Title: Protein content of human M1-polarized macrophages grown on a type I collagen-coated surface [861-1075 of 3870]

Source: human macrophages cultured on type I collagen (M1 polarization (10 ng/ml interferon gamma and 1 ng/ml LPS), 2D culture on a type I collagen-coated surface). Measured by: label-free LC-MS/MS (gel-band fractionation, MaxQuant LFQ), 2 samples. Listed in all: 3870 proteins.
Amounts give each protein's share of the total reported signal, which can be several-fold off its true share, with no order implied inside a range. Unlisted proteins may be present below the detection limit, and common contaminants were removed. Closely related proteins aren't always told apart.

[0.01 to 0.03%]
symbol	accession
A0A087X2C0	A0A087X2C0
ABCC1	P33527
ABI1	Q8IZP0
ACAA1	P09110
ACOT13	Q9NPJ3
ACSL4	O60488
ADAR	P55265
ADGRE5	P48960
AK3	Q9UIJ7
AMPD3	Q01432
AP1M1	Q9BXS5
AP1S2	P56377
AP2B1	P63010
APOBEC3A/APOBEC3B	P31941
ARHGAP18	Q8N392
ATG3	Q9NT62
ATP13A1	Q9HD20
ATP5F1D	P30049
ATP5ME	P56385
B2R6V9	B2R6V9
B7Z5V6	B7Z5V6
C1QA	P02745
C1QB	A0A0A0MSV6
C4BPA	P04003
CBX3	Q13185
CCAR2	Q8N163
CD59	P13987
CDC37	Q16543
CKAP5	Q14008
CLIP1	P30622
CLMN	Q96JQ2
CNPY2	Q9Y2B0
COPE	O14579
COX6C	P09669
CPM	P14384
CPNE1	Q99829
CPNE3	O75131
CPT2	P23786
CYB5B	O43169
DCTN2	Q13561
DDX1	Q92499
DDX3X	O00571
DERA	Q9Y315
DNPH1	O43598
DSTN	P60981
DYNLL2	Q96FJ2
ECPAS	Q5VYK3
EFTUD2	Q15029
EIF3C/EIF3CL	Q99613
EIF3K	Q9UBQ5
EIF4A3	P38919
ENO2	P09104
ERLIN2	O94905
EVI2B	P34910
FAM120A	Q9NZB2
FKBP4	Q02790
FKBP5	Q13451
FSCN1	Q16658
FYB1	O15117
GARS1	P41250
GART	P22102
GBP1	P32455
GCLC	P48506
GIMAP8	Q8ND71
GLOD4	Q9HC38
GOLGB1	Q14789
GPX4	P36969
GYG1	P46976
H1-4	P10412
H2AZ2/H2AZ1	Q71UI9
HDGF	P51858
HK2	P52789
HM13	Q8TCT9
HMGB1	P09429
HNRNPH2	P55795
HNRNPR	O43390
HPRT1	P00492
HSD17B11	Q8NBQ5
HSP90AB2P	Q58FF8
IARS1	P41252
IARS2	Q9NSE4
IFIT1	P09914
IFIT2	P09913
IL18	Q14116
INF2	Q27J81
IPO5	O00410
KCNAB2	Q13303
LAMTOR2	Q9Y2Q5
LAMTOR3	Q9UHA4
LONP1	P36776
LPCAT2	Q7L5N7
LRRC41	Q15345
LYPLA1	O75608
M6PR	P20645
MAN2B1	O00754
MAP1S	Q66K74
MBOAT7	Q96N66
MICAL1	Q8TDZ2
MOB1A/MOB1B	Q9H8S9
MPDU1	B4DLH7
MX2	P20592
MYH14	Q7Z406
MYO18A	Q92614
MYO1E	Q12965
NAPRT	Q6XQN6
NCSTN	Q92542
NECAP2	Q9NVZ3
NFKB1	P19838
NIPSNAP3A	Q9UFN0
NLN	Q9BYT8
NONO	Q15233
NUTF2	P61970
P4HA1	P13674
PAFAH1B1	P43034
PCBP2	Q15366
PCK2	Q16822
PDCD6	O75340
PECAM1	P16284
PGM1	P36871
PITPNA	Q00169
PITPNB	P48739
PLAUR	Q03405
PLOD3	O60568
PLXNB2	O15031
PPA2	Q9H2U2
PPIF	P30405
PREX1	Q8TCU6
PRKCD	Q05655
PSMB10	P40306
PSMC2	P35998
PSMC5	P62195
PSMD12	O00232
PSMD3	O43242
PSMD4	P55036
PSMD6	Q15008
PSTPIP2	Q9H939
PTPRJ	Q12913
QDPR	P09417
RAB13	P51153
RAB32	Q13637
RAB35	Q15286
RALA	P11233
RANBP2	P49792
RBMX/RBMXL1	P38159
RDH11	Q8TC12
RECQL	P46063
RENBP	P51606
RER1	O15258
RNASET2	O00584
RPL26/RPL26L1	P61254
RPL31	P62899
RPL35	P42766
RPL35A	P18077
RPL37A	P61513
RPL38	P63173
RPS23	P62266
RPS27	P42677
RUFY1	Q96T51
SAFB	Q15424
SARS1	P49591
SCAMP2	O15127
SEC11A	P67812
SEC13	P55735
SEC23A	Q15436
SEC61B	P60468
SF3A1	Q15459
SF3B2	Q13435
SMC3	Q9UQE7
SNRPE	P62304
SNU13	P55769
SNX1	Q13596
SNX6	Q9UNH7
SPAG9	O60271
SRP72	O76094
SRPRB	Q9Y5M8
SRSF1	Q07955
SRSF3	P84103
SRSF7	Q16629
SSR3	Q9UNL2
STT3B	Q8TCJ2
SUB1	P53999
SUCLG1	P53597
SUCLG2	Q96I99
TARS1	P26639
THRAP3	Q9Y2W1
TMED2	Q15363
TMED7	Q9Y3B3
TMEM120A	Q9BXJ8
TMEM205	Q6UW68
TMT1A	Q9H8H3
TNFAIP8	O95379
TP53RK	Q96S44
TSN	Q15631
TTN	Q8WZ42
TUBA1A	Q71U36
TUBB6	Q9BUF5
TXNDC17	Q9BRA2
TXNDC5	Q8NBS9
UBAP2L	Q14157
UFL1	O94874
UPF1	Q92900
UQCRB	P14927
UTRN	P46939
VAC14	Q08AM6
VAMP8	Q9BV40
VAV1	P15498
VPS29	Q9UBQ0
VSIG4	Q9Y279
WASHC2A	Q641Q2
WASHC5	Q12768
WDFY4	Q6ZS81
YARS1	P54577
YBX1	P67809
ZC3HAV1	Q7Z2W4
ZZEF1	O43149